# FARP2, FERM, ARHGEF and pleckstrin domain-containing protein 2, Homo sapiens

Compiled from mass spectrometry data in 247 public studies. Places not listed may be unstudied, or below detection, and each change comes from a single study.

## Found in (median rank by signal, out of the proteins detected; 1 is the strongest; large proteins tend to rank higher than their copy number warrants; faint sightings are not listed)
* chorionic villi | rank 500 of 1500 (1 study)
* choroid plexus organoids | rank 1100 of 6300 (1 study)
* organotypic epidermis | rank 1800 of 6700 (1 study)
* D283 Med cells | rank 2300 of 9600 (1 study)
* mesenchymal stem cells | rank 2000 of 6800 (1 study)
* LNCaP AI cells | rank 2100 of 6700 (1 study)
* testis | rank 1800 of 3900 (2 studies, 580 to 3100)
* iPSC-derived midbrain progenitor cells | rank 2600 of 6700 (1 study)
* LNCaP cells | rank 2500 of 6300 (3 studies, 2200 to 4800)
* valve interstitial cells | rank 3000 of 7600 (1 study)
* GP2d cells | rank 2700 of 6200 (1 study)
* pancreas | rank 2600 of 5400 (2 studies, 2400 to 2700)
* HUVEC-CS cells | rank 2700 of 5900 (1 study)
* prostate cancer organoids | rank 3000 of 7100 (1 study)
* metastatic pancreatic ductal adenocarcinoma tumor | rank 3000 of 7000 (1 study)
* liver spheroids | rank 2800 of 5900 (1 study)
* esophagus | rank 2800 of 6000 (1 study)
* LS180 cells | rank 3800 of 11000 (1 study)
* cancer cell lines | rank 3100 of 6900 (2 studies, 2900 to 3200)
* hepatocytes | rank 2600 of 5100 (3 studies, 2400 to 3500)
* intestinal epithelial cell monolayers | rank 2700 of 5500 (1 study)
* MIA PaCa-2 cells | rank 3100 of 7000 (3 studies, 3000 to 5100)
* iPSC-derived astrocytes | rank 2900 of 6000 (2 studies, 2900 to 3000)
* urothelial cells | rank 3400 of 7500 (1 study)
* skin organoid epidermis | rank 3300 of 7100 (1 study)
* A375 cells | rank 3700 of 8600 (2 studies, 1500 to 6000)
* urothelial cells (Homo sapiens with BK polyomavirus) | rank 3500 of 7500 (1 study)
* fibroblasts (Homo sapiens with Murine respirovirus) | rank 3400 of 7300 (1 study)
* SNU-C5 cells (Homo sapiens with Escherichia coli) | rank 3900 of 9100 (1 study)
* HaCaT cells (Homo sapiens with Human alphaherpesvirus 1) | rank 3300 of 6600 (1 study)
* cancer-associated fibroblasts | rank 3300 of 6700 (2 studies, 3300 to 3400)
* kidney tubulointerstitium | rank 3300 of 6800 (1 study)
* cerebral organoids | rank 3600 of 7800 (1 study)
* skin tumor | rank 3300 of 6500 (1 study)
* kidney tubular epithelial cells | rank 3900 of 9200 (1 study)
* SNU-C5 cells | rank 3700 of 8000 (1 study)
* BT-20 cells | rank 3800 of 8100 (1 study)
* MDA-MB-231 cells | rank 4000 of 9400 (1 study)
* colon | rank 2800 of 4400 (3 studies, 2700 to 4200)
* SK-MEL-28 cells | rank 4400 of 11000 (1 study)
* iPSC-derived cardiomyocytes | rank 4500 of 11000 (1 study)
* proximal tubular epithelial cells | rank 3400 of 6400 (1 study)
* heart left ventricle | rank 3200 of 5500 (1 study)
* gastric cancer cell lines | rank 3700 of 7500 (1 study)
* cultured breast cell line | rank 3600 of 6900 (1 study)
* AML cells | rank 3500 of 6600 (1 study)
* foreskin fibroblasts | rank 3000 of 4800 (1 study)
* intestinal organoid monolayers (Homo sapiens with microbial community) | rank 3500 of 6300 (1 study)
* NCI-H929 cells | rank 4000 of 8500 (1 study)
* enteroids | rank 3500 of 6300 (1 study)
* induced hepatocytes | rank 3400 of 5900 (1 study)
* KM12 cells | rank 3600 of 6700 (1 study)
* NCI-H292 cells | rank 3400 of 6000 (1 study)
* TT cells | rank 4000 of 8100 (1 study)
* tumor | rank 3500 of 6200 (1 study)
* U2OS cells | rank 3900 of 7500 (2 studies, 2700 to 5000)
* HEK293 cells | rank 4000 of 7800 (12 studies, middle half 3400 to 4500)
* iPSC-derived astrocytes (Homo sapiens with JC polyomavirus) | rank 3900 of 7600 (1 study)
* liver | rank 3400 of 5700 (6 studies, 940 to 4800)
* 1321N1 cells | rank 4700 of 11000 (1 study)
* astrocytes | rank 3400 of 5600 (1 study)
* Huh7 cells | rank 4500 of 9800 (3 studies, 4400 to 6500)
* dermal fibroblasts | rank 3600 of 6400 (3 studies, 3500 to 3900)
* LS1034 cells | rank 4000 of 7900 (1 study)
* fibroblasts | rank 3900 of 7300 (3 studies, 3400 to 4200)
* melanoma | rank 3900 of 7400 (2 studies, 3200 to 4600)
* T-REx-293 cells | rank 4300 of 8900 (1 study)
* A549 cells (Homo sapiens with Influenza A virus) | rank 4200 of 8600 (1 study)
* MCF7 and T47D cells | rank 3900 of 7400 (1 study)
* renal proximal tubular epithelial cells (Homo sapiens with BK polyomavirus) | rank 4000 of 7500 (1 study)
* cultured cancer cells | rank 4200 of 8300 (1 study)
* exocrine pancreas parenchyma | rank 3600 of 5900 (1 study)
* glioblastoma cells | rank 4400 of 8700 (2 studies, 4100 to 4600)
* colon mucosa | rank 3300 of 4900 (1 study)
* renal proximal tubular epithelial cells | rank 4100 of 7500 (1 study)
* Burkitt lymphoma tumor | rank 3300 of 4900 (1 study)
* pancreatic tumor | rank 4300 of 8200 (2 studies, 3800 to 4700)
* ovarian tumor | rank 3700 of 6400 (1 study)
* HFFF-TERT fibroblasts | rank 4000 of 6900 (2 studies, 3600 to 4300)
* astrocytes (Homo sapiens with Human immunodeficiency virus 1 with Severe acute respiratory syndrome coronavirus 2) | rank 3600 of 5600 (1 study)
* ARPE-19 cells | rank 4400 of 8300 (1 study)
* osteosarcoma cells | rank 4100 of 7100 (1 study)
* Caco-2 cells | rank 4200 of 7400 (1 study)
* VCaP cells | rank 3800 of 6300 (2 studies, 3200 to 4400)
* THP-1 macrophages | rank 4100 of 7100 (1 study)
* pancreatic stroma | rank 3500 of 5300 (1 study)
* SH-SY5Y cells | rank 4500 of 8700 (5 studies, 1100 to 5800)
* HFFF-TERT fibroblasts (Homo sapiens with Vaccinia virus) | rank 4100 of 6900 (2 studies, 3700 to 4400)
* astrocytes (Homo sapiens with Severe acute respiratory syndrome coronavirus 2) | rank 3600 of 5600 (1 study)
* iPSC-derived retinal pigment epithelium | rank 4200 of 7600 (1 study)
* KYSE-270 cells | rank 4400 of 8300 (1 study)
* THP-1 macrophages (Homo sapiens with Vaccinia virus) | rank 4200 of 7200 (1 study)
* Caco-2 cells (Homo sapiens with Severe acute respiratory syndrome coronavirus 2) | rank 4200 of 7400 (1 study)
* 293T cells | rank 4300 of 7600 (1 study)
* BJ-5ta cells | rank 4000 of 6400 (1 study)
* HFFF-TERT fibroblasts (Homo sapiens with Human betaherpesvirus 5) | rank 3900 of 6200 (1 study)
* PEO1 cells | rank 4000 of 6300 (1 study)
* lentoid bodies | rank 4700 of 8700 (1 study)
* 293T cells (Homo sapiens with Severe acute respiratory syndrome coronavirus 2) | rank 4400 of 7600 (1 study)
* colon goblet cells | rank 4200 of 6800 (1 study)
* pancreatic neuroendocrine neoplasm | rank 4200 of 7000 (1 study)
* HEK293T cells | rank 4400 of 7400 (13 studies, middle half 3800 to 4600)
* HCT116 cells | rank 4500 of 7800 (7 studies, 4100 to 5600)
* patient-derived tumoroids | rank 4100 of 6600 (1 study)
* colorectal cancer organoids | rank 4000 of 6200 (1 study)
* Calu-3 cells | rank 4400 of 7400 (1 study)
* N/TERT-1 keratinocytes | rank 4200 of 6900 (1 study)
* SK-MEL-2 cells | rank 4600 of 8000 (1 study)
* Calu-3 cells (Homo sapiens with Severe acute respiratory syndrome coronavirus 2) | rank 4400 of 7400 (1 study)
* HAP1 cells | rank 4500 of 7400 (6 studies, 3600 to 5400)
* osteoblasts | rank 4400 of 7100 (1 study)
* SW1463 cells | rank 4900 of 8600 (1 study)
* COR-L24 cells | rank 4900 of 8500 (1 study)
* MCF7 cells | rank 4700 of 7800 (8 studies, middle half 4300 to 5000)
* bone marrow mesenchymal stem cells | rank 4400 of 7100 (1 study)
* Huh7 cells (Homo sapiens with Severe acute respiratory syndrome coronavirus 2) | rank 4600 of 7600 (1 study)
* SU.86.86 cells | rank 4700 of 7900 (1 study)
* HepG2 cells | rank 4800 of 8200 (8 studies, middle half 3400 to 5000)
* fibroblasts (Homo sapiens with Human betaherpesvirus 5) | rank 4400 of 6900 (1 study)
* HaCaT cells | rank 4900 of 8400 (3 studies, 3000 to 6400)
* colon organoids | rank 4700 of 7400 (1 study)
* A549 cells | rank 4500 of 6900 (7 studies, 2000 to 6100)
* Merkel cell carcinoma xenograft tumor (Homo sapiens with Mus musculus) | rank 5600 of 11000 (1 study)
* K029A cells | rank 4400 of 6600 (1 study)
* lung | rank 5400 of 9800 (2 studies, 4400 to 6300)
* TIG-3 cells | rank 4400 of 6700 (1 study)
* MM.1S cells | rank 5000 of 8300 (1 study)
* induced neurons | rank 4900 of 8000 (2 studies, 4100 to 5700)
* SW1990 cells | rank 4600 of 7000 (1 study)
* breast tumor | rank 4500 of 6700 (1 study)
* Flp-In 293 cells | rank 4800 of 7700 (1 study)
* HT-1080 cells | rank 5000 of 8200 (1 study)
* MDA-MB-468 cells | rank 5800 of 11000 (1 study)
* RCC4 cells | rank 4400 of 6300 (1 study)
* dermal microvascular endothelial cells | rank 4500 of 6500 (1 study)
* giant cell tumor of bone cells | rank 4700 of 7000 (1 study)
* iPSC-derived neuronal cells | rank 4900 of 7600 (1 study)
* NCI-H1975 cells | rank 5000 of 7900 (1 study)
* RC-K8 cells | rank 5000 of 7800 (1 study)
* Ewing sarcoma cells | rank 4800 of 7300 (1 study)
* SaOS-2 cells | rank 4700 of 7000 (1 study)
* prostate cancer cells | rank 5600 of 9600 (1 study)
* HEK293 Flp-In cells | rank 5200 of 8400 (1 study)
* A431 cells | rank 5100 of 8000 (2 studies, 4700 to 5500)
* PSN1 cells | rank 5400 of 8900 (1 study)
* hTERT RPE-1 cells | rank 4900 of 7100 (1 study)
* embryonic stem cells | rank 5500 of 9200 (2 studies, 5100 to 6000)
* iPSC-derived dopaminergic neurons | rank 5400 of 8800 (1 study)
* HMC3 cells | rank 5200 of 8200 (1 study)
* OV231 cells | rank 5000 of 7200 (1 study)
* 22Rv1 cells | rank 5000 of 7300 (1 study)
* colorectal tumor | rank 5900 of 10000 (1 study)
* prefrontal cortex | rank 5500 of 8500 (1 study)
* iPSC-derived neural cells | rank 5400 of 8300 (1 study)
* Jurkat cells | rank 5300 of 7700 (1 study)
* head and neck squamous cell carcinoma tumor | rank 5900 of 9200 (1 study)
* HT-29 cells | rank 5900 of 9100 (3 studies, 4400 to 5900)
* JJN-3 cells | rank 5800 of 8400 (1 study)
* IMR-90 cells | rank 5800 of 8500 (1 study)
* induced pluripotent stem cells | rank 6200 of 9600 (1 study)
* embryoid bodies | rank 6300 of 9500 (1 study)
* DLD-1 cells | rank 6300 of 9300 (2 studies, 6100 to 6400)

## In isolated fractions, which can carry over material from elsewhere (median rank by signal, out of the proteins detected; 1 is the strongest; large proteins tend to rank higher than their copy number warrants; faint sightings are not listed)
* HEK293 cells, polysome fractions 11-20 | rank 430 of 2300 (1 study)
* HEK293T cells, extracellular vesicles | rank 610 of 4200 (1 study)
* plasma cells, cell surface | rank 640 of 3500 (1 study)
* A549 cells, early endosomes (Homo sapiens with Influenza A virus) | rank 1400 of 7400 (1 study)
* LAPC-4 cells, extracellular vesicles | rank 1200 of 5600 (1 study)
* retinal pigment epithelium, mitochondria-enriched fraction | rank 1100 of 4100 (1 study)
* metastatic melanoma tissue, extracellular vesicles | rank 1500 of 6000 (1 study)
* NB-EBC1 cells, plasma membrane | rank 1500 of 5000 (1 study)
* A549 cells, late endosomes (Homo sapiens with Influenza A virus) | rank 2000 of 7200 (1 study)

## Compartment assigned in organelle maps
* plasma membrane | HFFF2 cells, U2OS cells, NCI-H322 cells, SGBS preadipocytes

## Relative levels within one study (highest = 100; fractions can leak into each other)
* biliary tract cancer cell lines 100, skin cancer cell lines 83, stomach cancer cell lines 81, soft tissue cancer cell lines 78, down to haematopoietic and lymphoid cancer cell lines 28
* 697 cells 100, TANOUE cells 90, CCRF-SB cells 82, COG-LL-356h cells 82, down to MOLT-13 cells 31
* HEK293T cells 100, CAL-33 cells 52, SK-N-AS cells 37, Jurkat cells 33
* HEK293T cells 100, HCT116 cells 70, U2OS cells 63, RPE1 cells 54
* LNCaP cells 100, U2OS cells 26, HepG2 cells 26, MCF7 cells 23, down to A549 cells 4
* fractions of DiFi cells: extracellular vesicles 100, heavy extracellular vesicles 7
* fractions of HEK293T cells: whole 100, microsomes 96, REEP5-positive ER membrane vesicles 57

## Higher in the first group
* EBV infection (2 days) vs uninfected [primary B cells isolated from human peripheral blood and cultured]: 1.4x (n=3)
* EBV infection (4 days) vs uninfected [primary B cells isolated from human peripheral blood and cultured]: 1.8x (n=3)
* EBV infection (7 days) vs uninfected [primary B cells isolated from human peripheral blood and cultured]: 1.5x (n=3)
* EBV infection (14 days) vs uninfected [primary B cells isolated from human peripheral blood and cultured]: 1.6x (n=3)
* EBV infection (28 days) vs uninfected [primary B cells isolated from human peripheral blood and cultured]: 1.6x (n=3)
* induced hepatocytes vs iPSCs, both control [induced hepatocytes differentiated from human iPSCs in culture vs human induced pluripotent stem cells]: 2x (n=5)
* day 1 vs day 0 of neuronal differentiation [H9 human embryonic stem cells differentiating into induced neurons by NGN2 induction]: 2.8x (n=2)
* day 2 vs day 0 of neuronal differentiation [H9 human embryonic stem cells differentiating into induced neurons by NGN2 induction]: 4x (n=2)
* day 4 vs day 0 of neuronal differentiation [H9 human embryonic stem cells differentiating into induced neurons by NGN2 induction]: 3.6x (n=2)
* day 6 vs day 0 of neuronal differentiation [H9 human embryonic stem cells differentiating into induced neurons by NGN2 induction]: 3.2x (n=2); this study has 3 more such comparisons
* day 7 of neuronal induction vs undifferentiated iPSCs [human iPSC-derived cells carrying doxycycline-inducible NGN2, cultured feeder-free]: 1.9x (n=3)
* day 14 of neuronal induction vs undifferentiated iPSCs [human iPSC-derived cells carrying doxycycline-inducible NGN2, cultured feeder-free]: 1.8x (n=3)
* day 17 of differentiation vs day 0 [human induced pluripotent stem cells differentiated into keratinocytes in culture]: 2.4x (n=5)
* day 3 of neuronal differentiation vs undifferentiated iPSCs [human KOLF2.1J iPSCs differentiated into neurons in culture]: 2.2x (n=5)
* day 7 of neuronal differentiation vs undifferentiated iPSCs [human KOLF2.1J iPSCs differentiated into neurons in culture]: 1.6x (n=5)
* day 5 vs day 0 of doxycycline-induced NGN3 differentiation [human NGN3-inducible iPSC-derived neurons (NGN3m line) differentiated in culture]: 2.1x (n=3)
* day 11 of differentiation vs day 0 iPSCs [human Ff-I01 iPSCs differentiated into hepatocyte-like cells in 2D culture]: 1.5x (n=3)
* day 13 of differentiation vs day 0 iPSCs [human Ff-I01 iPSCs differentiated into hepatocyte-like cells in 2D culture]: 2.3x (n=3)
* day 17 of differentiation vs day 0 iPSCs [human Ff-I01 iPSCs differentiated into hepatocyte-like cells in 2D culture]: 2.6x (n=2)
* day 21 of differentiation vs day 0 iPSCs [human Ff-I01 iPSCs differentiated into hepatocyte-like cells in 2D culture]: 2.6x (n=3)
* differentiation day 4 (96 h) vs proliferating myoblasts (day -1) [immortalized human KM155C25 skeletal muscle satellite cells]: 1.3x (n=3)
* cisplatin-resistant vs cisplatin-sensitive [human MDA-MB-231 triple-negative breast cancer cells]: 2x (n=3)
* day 59 duct-like organoids vs day 13 pancreatic progenitors [pancreatic cells differentiated in vitro from human embryonic stem cell line HUES8]: 2.5x (n=3)
* STAU1 knockdown vs control [human RD embryonal rhabdomyosarcoma cells]: 2.3x (n=3)
* day 18 vs day 0 of neuronal induction, 2D culture [human ReNcell neural stem cells differentiated into neurons]: 1.4x (n=2)
* day 3 vs day 0 of neuronal induction, 3D culture [human ReNcell neural stem cells differentiated into neurons]: 1.3x (n=2)
* day 8 vs day 0 of neuronal induction, 3D culture [human ReNcell neural stem cells differentiated into neurons]: 1.4x (n=2)
* day 18 vs day 0 of neuronal induction, 3D culture [human ReNcell neural stem cells differentiated into neurons]: 1.4x (n=2)
* palbociclib 6 days vs 2 days [human RPE1 cells arrested in G1 with palbociclib]: 1.4x (n=3)
* differentiated vs undifferentiated, wild type [human SH-SY5Y neuroblastoma cells]: 2.1x (n=3)
* differentiation for 10 days vs undifferentiated, wild type [human SH-SY5Y neuroblastoma cells]: 1.7x (n=3)
* MZ1-resistant vs parental [human SUM159 breast cancer cells]: 1.5x (n=4)
* hypospermatogenesis vs obstructive azoospermia with normal spermatogenesis [formalin-fixed paraffin-embedded testis biopsies from men with azoospermia]: 2x (n=9)
* Sertoli cell only syndrome vs obstructive azoospermia with normal spermatogenesis [formalin-fixed paraffin-embedded testis biopsies from men with azoospermia]: 2.5x (n=9)
* 2% DMSO vs N2B27 medium without DMSO [human naive pluripotent stem cells differentiated in 2D culture toward trophectoderm]: 1.6x

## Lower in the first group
* PR8 wild-type influenza A virus infection vs mock [human A549 cells]: quantified only in mock (n=6)
* adrenocortical tumour vs normal adrenal tissue [adrenal gland tissue from children]: 1.5x (n=32)
* doxycycline-induced EWSR1-ERG knockdown vs untreated [human CHLA-25 Ewing sarcoma cells with doxycycline-inducible EWSR1-ERG shRNA]: 2.1x (n=3)
* STIL vs FOXJ1-negative epithelium [laser-microdissected epithelial cells from human fallopian tube lesions and high-grade serous carcinoma]: 1.7x (n=8)
* auxin-induced UPF1 depletion (24 h) vs DMSO [human HCT116 cells with auxin-inducible degron-tagged UPF1]: 1.6x (n=4)
* BI03058451 (1 µM, 24 h) vs DMSO [human HEK293 cells]: 1.4x (n=3)
* CC-885 (1 µM, 24 h) vs DMSO [human HEK293 cells]: 1.4x (n=3)
* chronic heat stress 39 °C for 1 day vs 37 °C, Hsp90α knockout [human HEK293T cells]: 2x (n=3)
* chronic heat stress 39 °C for 4 days vs 37 °C, Hsp90α knockout [human HEK293T cells]: 2.6x (n=3)
* DMAC1 knockout vs wild type [human HEK293T cells]: 1.5x (n=3)
* iPSC 201B7 vs parental dermal fibroblasts [human induced pluripotent stem cells 201B7 vs human dermal fibroblasts HDF1388 in culture]: 13x (n=3)
* JC polyomavirus infection (day 14) vs mock infection [small extracellular vesicles from the supernatant of human iPSC-derived astrocytes]: 1.9x (n=4)
* JC polyomavirus infection (day 21) vs mock infection [small extracellular vesicles from the supernatant of human iPSC-derived astrocytes]: 1.8x (n=4)
* TNFα and IL-1β stimulation (14 days) vs unstimulated [small extracellular vesicles from the supernatant of human iPSC-derived astrocytes]: 1.6x (n=5)
* chronic BRAF-inhibitor resistant vs parental, both DMSO-treated [human K029A melanoma cells]: 3.1x (n=3)
* ATP6V1E1 knockdown vs non-targeting control [lysosomes isolated by Lyso-IP from human K562 CRISPRi cells (total lysosomal extract)]: 2.8x (n=3)
* STARD7 shRNA knockdown vs control shRNA [human MCF7 breast cancer cells]: 1.6x (n=3)
* β-boswellic acid (50 µM, 48 h) vs untreated [human PC-3 prostate cancer cells]: 2.1x (n=3)
* doxycycline-induced EWSR1-FLI1 knockdown vs untreated [human RD-ES Ewing sarcoma cells with doxycycline-inducible EWSR1-FLI1 shRNA]: 2.3x (n=3)
* 10-fold excess cysteine vs complete medium (24 h) [human SKBR3 cells]: 1.7x (n=3)
* heat-inactivated MVA (12 h) vs mock-infected (12 h) [PMA-differentiated human THP-1 macrophages]: 1.3x (n=2)
* reconditioning with whole blood vs decellularized [tissue-engineered human veins]: 2.2x (n=15)

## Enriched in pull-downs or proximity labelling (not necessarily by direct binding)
* wild-type KRAS PhastID pull-down vs no-bait control [PhastID proximity-labeling streptavidin pull-downs from human A549 cells]: quantified only in KRAS WT bait (n=3)
* PLK1-3HA pull-down vs control pull-down [anti-HA pull-downs from human cultured cells arrested in mitosis with nocodazole and treated with BI-2536]: 9.9x (n=6)
* Kir2.1 wild-type BioID vs transmembrane control BioID [BirA*-FLAG bait BioID streptavidin pull-downs from human Flp-In T-REx 293 cells]: quantified only in Kir2.1 WT (n=3)
* EPHB6-BirA*-FLAG pull-down vs YFP-BirA*-FLAG control [streptavidin pull-downs from human Flp-In T-REx HEK293 cells expressing BirA* fusion proteins, treated with tetracycline and biotin]: quantified only in EPHB6 bait (n=3)
* LYN-miniTurbo pull-down vs GFP-miniTurbo, both DMSO [streptavidin pull-downs of miniTurbo proximity labelling in human Flp-In T-REx 293 cells]: 4.5x (n=3)
* miniTurbo-CSNK1G1 (30 min biotin) vs miniTurbo-V5 alone (60 min biotin) [streptavidin pull-downs from human HEK293T cells]: quantified only in CK1γ1 bait (n=3)
* miniTurbo-CSNK1G3 (30 min biotin) vs miniTurbo-V5 alone (60 min biotin) [streptavidin pull-downs from human HEK293T cells]: quantified only in CK1γ3 bait (n=3)
* lysosomal APEX2 (LAMP1) vs cytosolic APEX2 (NES) [streptavidin pull-downs of APEX2-biotinylated proteins from human HEK293T cells]: 2.5x (n=3)
* anti-AAK1 IP from wild-type vs AAK1 knockout cells [anti-AAK1 immunoprecipitates from human hTERT RPE1 cells]: 4.3x (n=4)
* TYK2-TurboID vs TurboID-GFP-NES, both with IFN-α2 for 20 min [streptavidin pull-downs of biotinylated proteins from human MRC-5/hTERT lung fibroblasts expressing TurboID fusions]: quantified only in TYK2 20 min (n=3)
* V5-CT45 pull-down vs V5 alone [anti-V5 pull-downs from human OVCAR5 ovarian cancer cells]: quantified only in OVCAR5 V5-CT45 (n=3)

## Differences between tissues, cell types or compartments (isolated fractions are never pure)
* late vs early endosomes, infected without amphotericin B [Homo sapiens A549 cells]: 1.6x lower (n=3)
* cultured fibroblasts vs cultured keratinocytes [Homo sapiens]: 13x lower (n=5)
* exomeres vs extracellular vesicle pellet, 2D culture [conditioned medium of human DiFi colorectal cancer cells]: quantified only in EV pellet 2D (n=3)
* supermeres vs extracellular vesicle pellet, 2D culture [conditioned medium of human DiFi colorectal cancer cells]: quantified only in EV pellet 2D (n=3)
* heavy EVs vs small EVs [conditioned medium of human DiFi colorectal cancer cells grown in a 3D hollow-fiber bioreactor]: 5.6x lower (n=4)
* non-vesicular fraction vs small EVs [conditioned medium of human DiFi colorectal cancer cells grown in a 3D hollow-fiber bioreactor]: quantified only in Small EVs (n=4)
* nuclear vs cytoplasmic fraction, mock-infected [Homo sapiens foreskin fibroblasts]: 8.1x higher (n=3)
* HepG2 cells vs PH5CH hepatocytes [Homo sapiens]: 5.1x higher (n=3)
* liver sinusoidal endothelial cells vs hepatocytes [Homo sapiens]: 8.1x lower (n=3)

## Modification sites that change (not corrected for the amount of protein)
* S1033 phosphorylation (O94887): 10% serum (10 min) vs untreated [human BT-474 cells]: 9.7x higher (n=4)
* S1033 phosphorylation (O94887): 10% serum (10 min) vs untreated [human cardiac myocytes (HCM) in culture]: 18x higher (n=4)
* S27 phosphorylation (O94887): 10% serum (10 min) vs untreated [human MIA PaCa-2 cells]: 3.3x lower (n=4)
* S344 phosphorylation (O94887): vvDD-IL2 vaccinia virus infection vs mock [human PANC-1 pancreatic carcinoma cells]: 1.5x higher (n=4)
* S387 phosphorylation (O94887): 10% serum (10 min) vs untreated [human BT-474 cells]: 2.8x higher (n=4)
* S387 phosphorylation (O94887): 10% serum (10 min) vs untreated [human HaCaT cells]: 14x higher (n=4)
* S387 phosphorylation (O94887): glucagon vs vehicle [human hepatocellular carcinoma cells, phosphopeptide-enriched]: quantified only in glucagon (n=4)
* S387 phosphorylation (O94887): 10% serum (10 min) vs untreated [human ML-1 cells]: 11x higher (n=4)
* S389 phosphorylation (O94887): glucagon vs vehicle [human hepatocellular carcinoma cells, phosphopeptide-enriched]: 3.5x higher (n=4)
* S389 phosphorylation (O94887): 10% serum (10 min) vs untreated [human MIA PaCa-2 cells]: 2x higher (n=4)
* S399 phosphorylation (O94887): 10% serum (10 min) vs untreated [human BT-474 cells]: 7.8x higher (n=4)
* S399 phosphorylation (O94887): 10% serum (10 min) vs untreated [human cardiac myocytes (HCM) in culture]: 21x higher (n=4)
* S399 phosphorylation (O94887): cisplatin for 24 h vs untreated, V5-CT45 cells [human OVCAR5 ovarian cancer cells]: 1.7x higher (n=4)
* S410 phosphorylation (O94887): vvDD-IL2 vaccinia virus infection vs mock [human PANC-1 pancreatic carcinoma cells]: 1.5x higher (n=4)
* S428 phosphorylation (O94887): 10% serum (10 min) vs untreated [human cardiac myocytes (HCM) in culture]: 2.6x lower (n=4)
* S428 phosphorylation (O94887): 14H SGK inhibitor vs DMSO, both with IGF1 [human HEK293 cells]: 2.7x higher (n=3)
* S428 phosphorylation (O94887): 10% serum (10 min) vs untreated [human ML-1 cells]: 2x lower (n=4)
* S435 phosphorylation (O94887): 14H SGK inhibitor vs DMSO, both with IGF1 [human HEK293 cells]: 2x lower (n=3)
* S439 phosphorylation (O94887): 14H SGK inhibitor vs DMSO, both with IGF1 [human HEK293 cells]: 3.5x lower (n=3)
* S439 phosphorylation (O94887): cardiac progenitor cell EVs (30 min) vs PBS [human HMEC-1 microvascular endothelial cells]: 1.6x lower (n=3)
* S439 phosphorylation (O94887): 2 µM rosiglitazone vs solvent control [differentiated human SGBS adipocytes at day 12]: 2.5x lower (n=4)
* S439 phosphorylation (O94887): differentiated adipocytes (solvent) vs preadipocytes [differentiated human SGBS adipocytes at day 12 vs human SGBS preadipocytes]: 6.4x higher (n=4)
* S446 phosphorylation (O94887): 10% serum (10 min) vs untreated [human cardiac myocytes (HCM) in culture]: 5.4x higher (n=4)
* S446 phosphorylation (O94887): 10% serum (10 min) vs untreated [human DLD-1 cells]: 4.6x higher (n=4)
* S457 phosphorylation (O94887): 10% serum (10 min) vs untreated [human HepG2 cells]: 12x lower (n=4)
* S476 phosphorylation (O94887): MRTX1257 (72 h) vs DMSO [human SW837 colorectal cancer cells]: 1.5x higher (n=4)
* S876 phosphorylation (O94887): 10% serum (10 min) vs untreated [human cardiac myocytes (HCM) in culture]: 2.2x higher (n=4)
* S876 phosphorylation (O94887): 10% serum (10 min) vs untreated [human HepG2 cells]: 13x higher (n=4)
* S886 phosphorylation (O94887): differentiated adipocytes (solvent) vs preadipocytes [differentiated human SGBS adipocytes at day 12 vs human SGBS preadipocytes]: 2.9x higher (n=4)
* T22 phosphorylation (O94887): 10% serum (10 min) vs untreated [human HaCaT cells]: 1.9x lower (n=4)
* T28 phosphorylation (O94887): 10% serum (10 min) vs untreated [human ML-1 cells]: 1.8x lower (n=4)
* T28 phosphorylation (O94887): vvDD-IL2 vaccinia virus infection vs mock [human PANC-1 pancreatic carcinoma cells]: 2.2x lower (n=4)
* T34 phosphorylation (O94887): 10% serum (10 min) vs untreated [human BT-474 cells]: 1.6x higher (n=4)